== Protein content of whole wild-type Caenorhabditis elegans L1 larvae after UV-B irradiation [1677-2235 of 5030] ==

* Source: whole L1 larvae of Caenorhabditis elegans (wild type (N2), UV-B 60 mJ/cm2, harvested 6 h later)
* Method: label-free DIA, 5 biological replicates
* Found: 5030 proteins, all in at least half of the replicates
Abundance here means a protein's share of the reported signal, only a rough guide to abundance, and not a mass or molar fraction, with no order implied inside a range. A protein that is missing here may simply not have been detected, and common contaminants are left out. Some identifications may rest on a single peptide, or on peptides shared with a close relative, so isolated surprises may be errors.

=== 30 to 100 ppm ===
2O16 (2O16); 2RSSE.1 (Rho-GAP domain-containing protein); 3E324 (WD repeat-containing protein 55); 4D656 (Endoplasmic reticulum transmembrane protein); 5N226 (Putative low density lipoprotein receptor associated protein (37.4 kD)); aagr-4 (Acid Alpha Glucosidase Relate); aakb-2 (AMP-Activated Kinase Beta subunit); aakg-2 (AMP-Activated protein Kinase Gamma subunit); aat-3 (Amino Acid Transporter); abi-1 (ABl Interactor homolog); abtm-1 (ABC Transporter, Mitochondrial); acdh-13 (Acyl CoA DeHydrogenase); ace-3 (Carboxylic ester hydrolase); acly-2 (ATP-citrate synthase); acs-22 (Fatty Acid CoA Synthetase family); acsd-1 (2-amino-3-carboxymuconate-6-semialdehyde decarboxylase); add-2 (Adducin-related protein 2); aex-6 (small monomeric GTPase); agef-1 (Arf-1 Guanine nucleotide Exchange Factor homolog); air-1 (Aurora/Ipl1 Related kinase); alh-10 (ALdehyde deHydrogenase); aman-1 (Alpha-mannosidase); aps-3 (AdaPtin, Small chain (Clathrin associated complex)); ash-2 (Set1/Ash2 histone methyltransferase complex subunit ash-2); atf-7 (Transcription factor atf-7).
atg-3 (Autophagy-related protein 3); atg-7 (AuTophaGy (Yeast Atg homolog)); B0035.3 (Macro domain-containing protein); B0041.8 (Plus3 domain-containing protein); B0205.12 (YtxH domain-containing protein); B0205.8 (TFG domain-containing protein); B0511.6 (RNA helicase); B0513.2 (THO complex subunit 7 homolog); B0564.7 (RAP domain-containing protein); ben-1 (Tubulin beta chain); bra-2 (BMP Receptor Associated protein family); brp-1 (Bypass of Response to Pheromone in yeast); btf-1 (BTAF (TBP-associated factor) homolog); C01B10.8 (Methyltransferase domain-containing protein); C01B4.6 (Aldose 1-epimerase); C01G5.9 (Glycosyltransferase family 92 protein); C03G6.17 (DUF1248 domain-containing protein); C05C8.2 (KRR1 small subunit processome component); C05D2.8 (DUF3598 domain-containing protein); C08F8.2 (ATP-dependent RNA helicase SUV3 homolog, mitochondrial); C09G9.1 (GtrA-like protein domain-containing protein); C10C5.2 (F-box domain-containing protein); C14H10.3 (Pyridoxal-dependent decarboxylase domain-containing protein 1); C16C2.4 (BSD domain-containing protein); C17G10.1 (uS12 prolyl 3-hydroxylase).
C18C4.5 (GRIP domain-containing protein); C23G10.8 (NADAR domain-containing protein); C24H12.4 (RNA helicase); C27B7.2 (Phospholipid scramblase); C28G1.5 (RING-type domain-containing protein); C29H12.2 (Sugar phosphate transporter domain-containing protein); C30F12.5 (AbLIM_anchor domain-containing protein); C30F2.3 (Intrinsically Disordered Protein, expressed in Pharynx); C32E8.5 (FHA domain-containing protein); C33A12.3 (UPF0462 protein C4orf33 homolog); C33G8.4 (Inhibitor_I29 domain-containing protein); C34C6.4 (Glucose-methanol-choline oxidoreductase N-terminal domain-containing protein); C39E9.11 (Proline-rich protein PRCC); C44B7.2 (RRM domain-containing protein); C44B7.7 (gamma-glutamylcyclotransferase); C44E12.1 (Peptidase M20 dimerisation domain-containing protein); C45B2.6 (phospholipase A2); C45E5.1 (Glycerol-3-phosphate phosphatase); C47B2.9 (RNA-binding S4 domain-containing protein); C49H3.9 (C3HC-type domain-containing protein); C50F4.16 (Uridine diphosphate glucose pyrophosphatase NUDT14); C51E3.9 (Methyltransf_11 domain-containing protein); C52A10.1 (Carboxylic ester hydrolase); C52A10.2 (Carboxylic ester hydrolase); C55A6.3 (DeHydrogenases, Short chain).
cbl-1 (Cystathionine Beta Lyase); cdr-6 (CaDmium Responsive); cee-1 (Conserved Edge Expressed protein); cel-1 (mRNA-capping enzyme); CELE_D1005.2 (UTP--glucose-1-phosphate uridylyltransferase); CELE_D2030.3 (Fanconi anemia group I protein); CELE_D2045.2 (Proteasome component Ecm29 N-terminal domain-containing protein); CELE_D2045.9 (Glycosyltransferase 25 family member); CELE_D2092.4 (Thioredoxin domain-containing protein); CELE_E01A2.5 (Diphthine--ammonia ligase); CELE_F01D4.8 (Tryptophan synthase beta chain-like PALP domain-containing protein); CELE_F01F1.2 (COX assembly mitochondrial protein); CELE_F02C12.2 (DeHydrogenases, Short chain); CELE_F09C8.1 (Triacylglycerol lipase); CELE_F09E10.7 (DUF4440 domain-containing protein); CELE_F09E5.7 (PI31_Prot_N domain-containing protein); CELE_F11C1.5 (VWFA domain-containing protein); CELE_F12F6.1 (BEN domain-containing protein); CELE_F13A7.11 (Ubiquitinyl hydrolase 1); CELE_F13B9.1 (Protein transport protein sec16); CELE_F14B8.5 (Prion-like-(Q/N-rich)-domain-bearing protein); CELE_F14D7.7 (DUF148 domain-containing protein); CELE_F15B9.10 (TPM domain-containing protein); CELE_F16F9.3 (EF-hand domain-containing protein); CELE_F17H10.2 (MARVEL domain-containing protein).
CELE_F18A11.5 (BTB domain-containing protein); CELE_F18C12.3 (Serum response factor-binding protein 1); CELE_F18H3.1 (SPRY domain-containing protein 7); CELE_F18H3.4 (Lebercilin domain-containing protein); CELE_F20D12.2 (PCI domain-containing protein); CELE_F21D5.3 (Multicopper oxidase); CELE_F22G12.4 (ANK_REP_REGION domain-containing protein); CELE_F25H9.6 (Flavoprotein domain-containing protein); CELE_F26A3.1 (Lipid droplet-associated hydrolase); CELE_F28B3.10 (Chloride channel protein CLC-d); CELE_F29A7.4 (CB1 cannabinoid receptor-interacting protein 1); CELE_F31D4.2 (Sugar phosphate phosphatase); CELE_F32A5.8 (DeHydrogenases, Short chain); CELE_F32D1.7 (Protein lilliputian); CELE_F32D8.12 (D-lactate dehydrogenase (cytochrome)); CELE_F32D8.5 (Transmembrane protein 70 homolog, mitochondrial); CELE_F35A5.1 (Titin-like); CELE_F37C12.1 (Splicing factor YJU2); CELE_F40F12.7 (histone acetyltransferase); CELE_F40F4.7 (N-terminal methionine N(alpha)-acetyltransferase NatE); CELE_F40G9.17 (26S proteasome non-ATPase regulatory subunit 10); CELE_F41E6.12 (DUF19 domain-containing protein); CELE_F41G3.6 (DUF2013 domain-containing protein); CELE_F42A6.6 (Hikeshi-like domain-containing protein); CELE_F43B10.1 (EF-hand domain-containing protein).
CELE_F43D2.6 (Uncharacterized protein); CELE_F43G9.4 (PWWP domain-containing protein); CELE_F44D12.2 (DUF7622 domain-containing protein); CELE_F44E7.9 (Rab5-interacting protein); CELE_F46C5.9 (WD_REPEATS_REGION domain-containing protein); CELE_F47G3.4 (TIL domain-containing protein); CELE_F48C1.6 (OCIA domain-containing protein); CELE_F49C12.9 (UBA domain-containing protein); CELE_F49H12.5 (Thioredoxin domain-containing protein); CELE_F52C12.6 (non-specific serine/threonine protein kinase); CELE_F52E1.14 (ZP domain-containing protein); CELE_F53F4.16 (Uncharacterized protein); CELE_F53F8.4 (Domain of unknown function DB domain-containing protein); CELE_F53H1.4 (PHD-type domain-containing protein); CELE_F54D5.15 (ZM domain-containing protein); CELE_F54G2.1 (Uncharacterized protein); CELE_F55A12.5 (Telomere_reg-2 domain-containing protein); CELE_F55D12.2 (CRAL-TRIO domain-containing protein); CELE_F55F3.2 (Carboxylic ester hydrolase); CELE_F55F8.2 (ATP-dependent RNA helicase); CELE_F57B10.5 (GOLD domain-containing protein); CELE_F58A6.1 (Delta(3,5)-Delta(2,4)-dienoyl-CoA isomerase, mitochondrial); CELE_F58B4.3 (UPAR/Ly6 domain-containing protein); CELE_F58B4.5 (CHK kinase-like domain-containing protein); CELE_H06H21.11 (Uncharacterized protein).
CELE_H06I04.3 (Putative rRNA methyltransferase); CELE_H27A22.1 (Glutaminyl-peptide cyclotransferase); CELE_H28G03.2 (WW domain-binding protein 11); CELE_H35B03.2 (Uncharacterized protein); CELE_H43I07.3 (dolichyl-phosphate beta-glucosyltransferase); CELE_K01A2.5 (AB hydrolase-1 domain-containing protein); CELE_K01D12.6 (MItoGuArdin homolog); CELE_K02C4.3 (USP domain-containing protein); CELE_K05C4.5 (WD_REPEATS_REGION domain-containing protein); CELE_K07A12.4 (Tr-type G domain-containing protein); CELE_K07C11.4 (Carboxylic ester hydrolase); CELE_K09A9.6 (Aspartyl/asparaginy/proline hydroxylase domain-containing protein); CELE_K09E9.3 (Uncharacterized protein); CELE_K09F5.6 (Protein tincar); CELE_K10C3.5 (Tr-type G domain-containing protein); CELE_K11H12.7 (Protein sleepless); CELE_M01B12.4 (Ensconsin); CELE_M01E11.2 (Beta-catenin-like protein 1 N-terminal domain-containing protein); CELE_M04C3.1 (SNF2 N-terminal domain-containing protein); CELE_M05D6.6 (TAil-Anchored Protein); CELE_M106.3 (Prostaglandin reductase 2); CELE_M28.8 (Protein tweety homolog); CELE_M4.1 (FHA domain-containing protein); CELE_R02F2.9 (Large ribosomal subunit protein mL62); CELE_R03E9.2 (Glycosyl hydrolase family 63 C-terminal domain-containing protein).
CELE_R04B5.6 (Sorbitol dehydrogenase); CELE_R09F10.1 (Papain family cysteine protease); CELE_R119.3 (DeHydrogenases, Short chain); CELE_R11H6.5 (DZF domain-containing protein); CELE_R12C12.9 (Lysosomal cobalamin transporter); CELE_R13D11.4 (N-acetyltransferase domain-containing protein); CELE_R148.3 (DUF4476 domain-containing protein); CELE_R193.2 (VWFA domain-containing protein); CELE_R53.5 (Peroxiredoxin-like 2A); CELE_T01B7.5 (Sas10 C-terminal domain-containing protein); CELE_T01C8.2 (PHB domain-containing protein); CELE_T04A11.2 (Phenazine biosynthesis-like domain-containing protein); CELE_T05F1.2 (F-box associated domain-containing protein); CELE_T05H10.1 (Ubiquitin carboxyl-terminal hydrolase); CELE_T07D3.9 (HotDog ACOT-type domain-containing protein); CELE_T08G11.4 (Trimethylguanosine synthase); CELE_T10B10.3 (RUN domain-containing protein); CELE_T10B11.6 (Transmembrane protein 53); CELE_T10B5.4 (aralkylamine N-acetyltransferase); CELE_T10F2.2 (Mitochondrial ornithine transporter 1); CELE_T10F2.5 (Trafficking protein particle complex subunit 2-like protein); CELE_T10G3.3 (Abnormal cell migration protein 18-like fibronectin type I domain-containing protein); CELE_T10H9.8 (EF-hand domain-containing protein); CELE_T12A2.7 (Pre-mRNA-splicing factor SPF27); CELE_T12B3.3 (GP-PDE domain-containing protein).
CELE_T12B3.4 (MOB kinase activator-like 3); CELE_T12D8.9 (Protein PFC0760c-like); CELE_T12G3.4 (Strictosidine synthase conserved region domain-containing protein); CELE_T16G1.7 (CHK kinase-like domain-containing protein); CELE_T19B4.5 (Uncharacterized protein); CELE_T20B3.1 (Choline/carnitine acyltransferase domain-containing protein); CELE_T20F5.6 (RING-type domain-containing protein); CELE_T21B10.3 (THO complex subunit 2); CELE_T21B6.3 (Apple domain-containing protein); CELE_T21D12.12 (BPTI/Kunitz inhibitor domain-containing protein); CELE_T22C1.6 (Transport and Golgi organization protein 1 homolog); CELE_T24A6.20 (YitH/HolE acetyltransferase (GNAT) domain-containing protein); CELE_T24E12.5 (Regulator of Cold-induced Diapause); CELE_T28C6.7 (Kinesin motor domain-containing protein); CELE_W01A11.1 (Epoxide hydrolase); CELE_W02A11.1 (tRNA (adenine(58)-N(1))-methyltransferase catalytic subunit TRMT61A); CELE_W02D3.12 (Succinate dehydrogenase assembly factor 4, mitochondrial); CELE_W06A7.2 (Uncharacterized protein); CELE_W08F4.3 (Sigma non-opioid intracellular receptor 1); CELE_W10C8.4 (Glutathione S-transferase); CELE_Y105C5A.13 (SMP domain-containing protein); CELE_Y105E8A.1 (Glutaredoxin domain-containing protein); CELE_Y105E8A.11 (BolA-like protein 3); CELE_Y105E8A.2 (Endoplasmic reticulum lectin 1); CELE_Y105E8A.20 (Methionine--tRNA ligase, mitochondrial).
CELE_Y106G6H.1 (Saposin B-type domain-containing protein); CELE_Y116F11A.6 (CARD domain-containing protein); CELE_Y17G7B.12 (RNA exonuclease 4); CELE_Y37A1B.5 (Methanethiol oxidase); CELE_Y37D8A.16 (MARVEL domain-containing protein); CELE_Y37E11B.5 (tRNA-dihydrouridine(47) synthase); CELE_Y37H2A.1 (Deoxyribonuclease TATDN2); CELE_Y38E10A.22 (CID domain-containing protein); CELE_Y39A1A.3 (Sjogren's syndrome/scleroderma autoantigen 1 (Autoantigen p27)); CELE_Y39B6A.3 (Iron-sulfur cluster assembly 1 homolog, mitochondrial); CELE_Y39B6A.36 (General transcription factor IIF subunit 2); CELE_Y39G10AR.11 (TPR_MLP1_2 domain-containing protein); CELE_Y41C4A.9 (Digestive organ expansion factor homolog); CELE_Y41D4A.5 (Protein-tyrosine-phosphatase); CELE_Y41D4B.11 (DUF1014-domain-containing protein); CELE_Y43B11AR.1 (MS Related Protein); CELE_Y43F8C.7 (ER membrane protein complex subunit 10); CELE_Y45F10B.13 (Chitin-binding type-2 domain-containing protein); CELE_Y45F10D.2 (SEA domain-containing protein); CELE_Y45F10D.6 (Abnormal cell migration protein 18-like fibronectin type I domain-containing protein); CELE_Y45F10D.7 (WD_REPEATS_REGION domain-containing protein); CELE_Y46E12BL.2 (Ribosomal RNA-processing protein 12-like conserved domain-containing protein); CELE_Y47D9A.1 (Nucleotidyl transferase domain-containing protein); CELE_Y48A5A.3 (Ubiquinol-cytochrome-c reductase complex assembly factor 2); CELE_Y48C3A.14 (DNA topoisomerase).
CELE_Y48G10A.3 (Protein NDRG3); CELE_Y48G1A.4 (Nucleolar protein 14); CELE_Y48G1C.9 (Sm domain-containing protein); CELE_Y49A10A.2 (Uncharacterized protein); CELE_Y50D4B.1 (PB1 domain-containing protein); CELE_Y50D7A.10 (ADF-H domain-containing protein); CELE_Y54F10AR.2 (Mitochondrial genome maintenance exonuclease 1); CELE_Y54G11A.1 (PKD_channel domain-containing protein); CELE_Y54G11A.17 (L51_S25_CI-B8 domain-containing protein); CELE_Y54G11A.2 (Coiled-coil domain-containing protein 25); CELE_Y54G11A.9 (FeS cluster biogenesis domain-containing protein); CELE_Y54G2A.12 (WD_REPEATS_REGION domain-containing protein); CELE_Y54G2A.26 (Histone acetyltransferase); CELE_Y54G2A.45 (Fungal lipase-type domain-containing protein); CELE_Y54H5A.2 (Protein HGH1 homolog); CELE_Y55F3BR.1 (ATP-dependent RNA helicase DDX1); CELE_Y56A3A.6 (WH2 domain-containing protein); CELE_Y57G11C.9 (RRM domain-containing protein); CELE_Y58A7A.4 (IBR domain-containing protein); CELE_Y59A8B.12 (MATH domain-containing protein); CELE_Y59A8B.8 (Gamma-soluble NSF attachment protein); CELE_Y62E10A.6 (NADPH:adrenodoxin oxidoreductase, mitochondrial); CELE_Y67D2.7 (Early ELOngation arrest); CELE_Y69A2AL.2 (Phospholipase A(2)); CELE_Y69A2AR.21 (Coiled-coil domain-containing protein 12).
CELE_Y71H2AM.20 (Serine/threonine-protein phosphatase 2A activator); CELE_Y71H2B.2 (Phosphorylated adapter RNA export protein); CELE_Y72A10A.1 (F-box domain-containing protein); CELE_Y73C8B.3 (AB hydrolase-1 domain-containing protein); CELE_Y7A9A.1 (Gamma-glutamyltranspeptidase 1); CELE_Y82E9BR.18 (Nuclear export mediator factor NEMF); CELE_ZC376.6 (INTegrator complex Subunit homolog); CELE_ZC434.9 (ShKT domain-containing protein); CELE_ZK1098.11 (Protein NATD1); CELE_ZK185.3 (Glycine N-acyltransferase-like protein); CELE_ZK228.3 (YitH/HolE acetyltransferase (GNAT) domain-containing protein); CELE_ZK287.1 (CRC domain-containing protein); CELE_ZK430.7 (DDB1- and CUL4-associated factor 13); CELE_ZK470.2 (Uncharacterized protein); CELE_ZK546.2 (Disease resistance R13L4/SHOC-2-like LRR domain-containing protein); CELE_ZK822.2 (SXP/RAL-2 family protein Ani s 5-like cation-binding domain-containing protein); CELE_ZK973.11 (Thioredoxin domain-containing protein); CELE_ZK973.9 (SS18 N-terminal domain-containing protein); cgr-1 (CRAL/TRIO and GOLD domain suppressor of activated Ras); chd-1 (Chromodomain and Helicase Domain protein); cids-2 (Pol II C-terminal Interaction Domain Suppressor); ckb-4 (Choline Kinase B); ckc-1 (Choline Kinase C); clec-186 (C-type LECtin); clec-42 (C-type LECtin).
clec-56 (C-type LECtin); clec-84 (C-type LECtin); clp-4 (Calpain clp-4); clpf-1 (CLeavage/Polyadenylation Factor Ia subunit); cnx-1 (Calnexin); crh-1 (CREB homolog crh-1); crh-2 (CREB homolog crh-2); csn-6 (COP9 signalosome complex subunit 6); ctn-1 (Alpha-catulin); cyp-29a2 (CYtochrome P450 family); D2023.4 (Thialysine N-epsilon-acetyltransferase); daf-15 (Raptor N-terminal CASPase-like domain-containing protein); ddl-3 (Daf-16-Dependent Longevity (WT but not daf-16 lifespan increased)); ddx-19 (DEAD boX helicase homolog); ddx-27 (DEAD boX helicase homolog); deps-1 (P-granule-associated protein deps-1); dhod-1 (Dihydroorotate dehydrogenase (quinone), mitochondrial); dhs-14 (DeHydrogenases, Short chain); dhs-22 (DeHydrogenases, Short chain); dhs-23 (DeHydrogenases, Short chain); dli-1 (Dynein Light Intermediate chain); dnc-4 (DyNactin Complex component); dnj-15 (DNaJ domain (Prokaryotic heat shock protein)); dnj-23 (DNaJ domain (Prokaryotic heat shock protein)); dnj-25 (Auxilin).
dpy-1 (DumPY: shorter than wild-type); drr-1 (Dietary Restriction Response (WT but not eat-2 lifespan increased)); dxbp-1 (Downstream of XBP-1); dylt-1 (DYnein Light chain (Tctex type)); dys-1 (Dystrophin-1); eat-16 (RGS domain-containing protein); eea-1 (EEA1); efhd-1 (EF HanD calcium binding protein); egl-8 (1-phosphatidylinositol 4,5-bisphosphate phosphodiesterase beta egl-8); eif-2bepsilon (Eukaryotic Initiation Factor); ekl-6 (RTP1_C1 domain-containing protein); elt-6 (Transcription factor elt-6); ergo-1 (Piwi-like protein ergo-1); esyt-2 (Extended SYnapTotagmin homolog); etr-1 (ELAV-Type RNA binding-protein family); exoc-8 (EXOCyst component); exos-1 (Exosome complex component CSL4 homolog); exos-2 (Exosome complex component RRP4 homolog); far-6 (Fatty Acid/Retinol binding protein); farl-11 (FAR (Factor ARrest) Like); fars-2 (Phenylalanyl Amino-acyl tRNA Synthetase); fbl-1 (Fibulin-1); fkb-4 (Peptidylprolyl isomerase); flap-1 (FLi1-Associated Protein homolog); fntb-1 (FarNesylTransferase, Beta subunit).
frm-4 (FERM domain (Protein4.1-ezrin-radixin-moesin) family); frm-5.1 (FERM domain (Protein4.1-ezrin-radixin-moesin) family); gana-1 (GAlactosidase/N-Acetylgalactosaminidase); gem-4 (Gon-2 Extragenic Modifier); git-1 (GIT1 (Mammalian G protein-coupled receptor kinase InTeractor 1) homolog); golg-4 (GOLGi associated coiled-coil protein homolog); gpa-17 (G Protein, Alpha subunit); grd-13 (GRounDhog (Hedgehog-like family)); grl-1 (GRound-Like (Grd related)); grsp-3 (Glycine Rich Secreted Protein); gst-11 (Glutathione S-Transferase); gst-43 (Glutathione S-Transferase); gtf-2H5 (General transcription and DNA repair factor IIH subunit TFB5); haf-8 (HAlF transporter (PGP related)); hint-3 (HIstidiNe Triad nucleotide-binding protein); hmg-20 (HMG box domain-containing protein); hmgr-1 (3-hydroxy-3-methylglutaryl coenzyme A reductase); hmp-2 (Beta-catenin-like protein hmp-2); hpl-1 (Chromobox protein homolog hpl-1); hrpu-1 (Heterogeneous nuclear RibonucleoProtein U); hsb-1 (Heat Shock factor Binding protein); hxk-1 (Phosphotransferase); igcm-3 (ImmunoGlobulin-like Cell adhesion Molecule family); ilys-5 (Invertebrate LYSozyme); kcc-2 (K+/Cl-Cotransporter).
kcc-3 (Potassium/chloride cotransporter 3); klp-7 (Kinesin-like protein); lact-9 (Beta-LACTamase domain containing); let-413 (Protein Scribble homolog let-413); let-611 (DNA-directed RNA polymerase III subunit RPC3); lim-8 (LIM domain family); lin-38 (C2H2-type domain-containing protein); lin-54 (Protein lin-54); lmd-3 (LysM Domain (Peptidoglycan binding) protein); lpd-2 (LiPid Depleted); lpd-6 (LiPid Depleted); lpl-1 (LiPoate Ligase); lron-9 (ELRR (Extracellular Leucine-Rich Repeat) ONly); lsm-1 (LSM Sm-like protein); lsy-2 (Zinc finger protein lsy-2); lsy-22 (STI1 domain-containing protein); map-1 (Methionine aminopeptidase); mca-1 (Plasma membrane calcium-transporting ATPase mca-1); mct-4 (MonoCarboxylate Transporter family); mdf-1 (MAD (Yeast Mitosis arrest DeFicient) related); mec-1 (Papilin); mec-12 (Tubulin alpha-3 chain); mif-4 (MIF (Macrophage migration Inhibitory Factor) related); moc-2 (MOlybdenum Cofactor biosynthesis); mpst-3 (Sulfurtransferase).
mrp-2 (ABC-type glutathione-S-conjugate transporter); mrpl-1 (Mitochondrial Ribosomal Protein, Large); mrpl-16 (Mitochondrial Ribosomal Protein, Large); mrpl-17 (Mitochondrial Ribosomal Protein, Large); mrpl-20 (Mitochondrial Ribosomal Protein, Large); mrpl-22 (Mitochondrial Ribosomal Protein, Large); mrpl-28 (Mitochondrial Ribosomal Protein, Large); mrpl-30 (Mitochondrial Ribosomal Protein, Large); mrpl-34 (Mitochondrial Ribosomal Protein, Large); mrpl-37 (Mitochondrial Ribosomal Protein, Large); mrpl-39 (Mitochondrial Ribosomal Protein, Large); mrpl-4 (Mitochondrial Ribosomal Protein, Large); mrpl-40 (Mitochondrial Ribosomal Protein, Large); mrpl-53 (Mitochondrial Ribosomal Protein, Large); mrpl-9 (Mitochondrial Ribosomal Protein, Large); mrps-11 (Mitochondrial Ribosomal Protein, Small); mrps-30 (Mitochondrial Ribosomal Protein, Small); nape-2 (N-acyl-phosphatidylethanolamine-hydrolyzing phospholipase D 2); natc-1 (N-alpha-AcetylTransferase C complex subunit); natc-2 (N-alpha-AcetylTransferase C complex subunit); ncap-1 (NeCAP (NECAP) endocytosis associated protein homolog); nhr-49 (Nuclear hormone receptor family member nhr-49); nlp-10 (Neuropeptide-Like Protein); nlp-54 (Neuropeptide-Like Protein); nol-6 (Nucleolar protein 6).
nos-3 (NanOS related); npp-3 (Nuclear Pore complex Protein); npp-6 (Nuclear Pore complex Protein); nra-1 (Nicotinic receptor-associated protein 1); nstp-5 (Nucleotide Sugar TransPorter family); ntl-9 (NOT-Like (Yeast CCR4/NOT complex component)); nuaf-3 (NADH:Ubiquinone oxidoreductase Assembly Factor); nucb-1 (NUCleoBindin homolog); num-1 (Numb-related protein 1); nuo-3 (NADH Ubiquinone Oxidoreductase); obr-4 (Oxysterol-binding protein); ocrl-1 (OCRL (Lowe's oculocerebrorenal syndrome protein) homolog); oig-2 (One IG domain); otub-3 (OTUBain deubiquitylating protease homolog); pac-1 (GTPase-activating protein pac-1); pcf-11 (Polyadenylation and cleavage factor homolog 11); pcp-4 (Prolyl Carboxy Peptidase like); pges-2 (ProstaGlandin E Synthase homolog); pgp-1 (Multidrug resistance protein pgp-1); pgp-8 (P-GlycoProtein related); pgrn-1 (ProGRaNulin homolog); phat-2 (PHAryngeal gland Toxin-related); pis-1 (PIS (Pax-2, IA-1/6, Smad-2 interacting protein) homolog); pitr-1 (Phosphate transporter); pkc-2 (Protein kinase C).
pmp-1 (Peroxisomal Membrane Protein related); pmp-5 (Peroxisomal Membrane Protein related); pmt-1 (Phosphoethanolamine N-methyltransferase 1); pnc-1 (Pyrazinamidase and NiCotinamidase); pod-2 (Acetyl-CoA carboxylase); ppfr-2 (Protein Phosphatase Four Regulatory subunit); pps-1 (Bifunctional 3'-phosphoadenosine 5'-phosphosulfate synthase pps-1); ppw-2 (Piwi-like protein); pqn-39 (Prion-like-(Q/N-rich)-domain-bearing protein); praf-3 (PRA1 family protein); prmt-9 (PRotein arginine MethylTransferase); prp-31 (Yeast PRP (Splicing factor) related); prpf-4 (Vertebrate Pre-mRNA Processing Factor); prx-14 (PeRoXisome assembly factor); pxf-1 (Rap guanine nucleotide exchange factor); rab-14 (RAB family); rad-26 (Helicase ARIP4); ras-1 (GTP binding protein); ras-2 (GTP binding protein); rbm-28 (RNA Binding Motif protein homolog); rbm-5 (RNA Binding Motif protein homolog); rbpl-1 (Retinoblastoma Binding Protein Like); rde-4 (RNA interference promoting factor); rfc-2 (RFC (DNA replication factor) family); rha-1 (ATP-dependent RNA helicase A).
rme-4 (Receptor Mediated Endocytosis); rme-8 (Endocytosis protein RME-8); row-1 (Relative of Woc homolog); rpb-12 (RNA Polymerase II (B) subunit); rpb-4 (RNA Polymerase II (B) subunit); rpc-11 (DNA-directed RNA polymerase subunit); rpi-2 (Protein XRP2); rpoa-2 (DNA-directed RNA polymerase I subunit RPA2 homolog); rsf-1 (Ras association domain-containing protein 1 homolog); rskd-1 (Ribosomal protein S6 Kinase Delta homolog); rsr-2 (SRRM2 protein homolog rsr-2); sac-1 (SAC1 PIP phosphatase (Yeast Suppressor of ACtin) homolog); sacy-1 (Suppressor of ACY-4 sterility); sars-2 (Seryl Amino-acyl tRNA Synthetase); scav-3 (SCAVenger receptor (CD36 family) related); scpl-4 (Mitochondrial import inner membrane translocase subunit TIM50); sec-24.2 (Yeast SEC homolog); sel-2 (Putative neurobeachin homolog); set-27 (SET (Trithorax/polycomb) domain containing); skpo-3 (ShK domain and PerOxidase domain containing protein); smg-6 (Suppressor with Morphological effect on Genitalia); smk-1 (SMEK (Dictyostelium Suppressor of MEK null) homolog); smr-1 (SMN (Survival of Motor Neuron protein) Related); snf-11 (Transporter); snt-3 (SyNapTotagmin).
soc-2 (Leucine-rich repeat protein soc-2); sop-2 (Polycomb protein sop-2); spds-1 (SPermiDine Synthase); sph-1 (SynaptoPHysin); spk-1 (Serine/threonine-protein kinase spk-1); spp-15 (SaPosin-like Protein family); spp-2 (SaPosin-like Protein family); sptf-3 (Specificity protein transcription factor 3); stc-1 (STCH (Truncated HSP) family); swsn-7 (SWI/SNF chromatin remodeling complex subunit swsn-7); swsn-9 (SWI/SNF nucleosome remodeling complex component); T05G5.5 (Uncharacterized protein T05G5.5); taf-9 (Transcription initiation factor TFIID subunit 9); tag-257 (Protein kinase domain-containing protein); tag-262 (RNA-binding protein 42); tag-290 (BPTI/Kunitz inhibitor domain-containing protein); tag-96 (Galactokinase); tbc-7 (TBC (Tre-2/Bub2/Cdc16) domain family); tes-1 (TEStin (Human testis-derived transcript) homolog); tftc-1 (Transcription Factor ThreeC subunit (GTF3C homolog)); thoc-1 (THO Complex (Transcription factor/nuclear export) subunit); thoc-2 (THO Complex (Transcription factor/nuclear export) subunit); thoc-3 (THO Complex (Transcription factor/nuclear export) subunit); timm-23 (Translocase, Inner Mitochondrial Membrane); tli-1 (ToLlIp homolog).
tmd-2 (TropoMoDulin); tmem-131 (Transmembrane protein 131 homolog); tps-2 (Alpha,alpha-trehalose-phosphate synthase [UDP-forming] 2); tre-2 (Trehalase); tsg-101 (Tumor Susceptibility Gene homolog); ttr-23 (TransThyretin-Related family domain); ttr-25 (TransThyretin-Related family domain); ttr-28 (TransThyretin-Related family domain); ttr-5 (Transthyretin-like protein 5); tyr-4 (TYRosinase); ubr-4 (UBR E3 ubiquitin ligase homolog); ugt-11 (UDP-GlucuronosylTransferase); ugt-24 (UDP-glucuronosyltransferase); ugt-29 (UDP-GlucuronosylTransferase); ugt-31 (UDP-GlucuronosylTransferase); ula-1 (NEDD8-activating enzyme E1 regulatory subunit); unc-101 (AP-1 complex subunit mu-1-I); unc-119 (Protein unc-119); unc-132 (NadR/Ttd14 AAA domain-containing protein); unc-40 (Netrin receptor unc-40); usp-39 (Ubiquitin Specific Protease); utp-20 (UTP small subunit (SSU) processome component homolog); vab-19 (ANK_REP_REGION domain-containing protein); vars-1 (Valyl Amino-acyl tRNA Synthetase); vps-45 (Related to yeast Vacuolar Protein Sorting factor).
wapl-1 (WAPL (Drosophila Wings APart-Like cohesin interactor)); wdfy-2 (WD repeat and FYVE domain-containing protein 2); wwp-1 (E3 ubiquitin-protein ligase wwp-1); xrn-1 (5'-3' exoribonuclease 1); Y50D4B.3 (PAW domain-containing protein Y50D4B.3); zfh-2 (Zinc Finger and Homeobox); zhit-3 (Zinc finger, HIT-type); zmp-4 (Zinc MetalloProtease); znf-706 (Nx).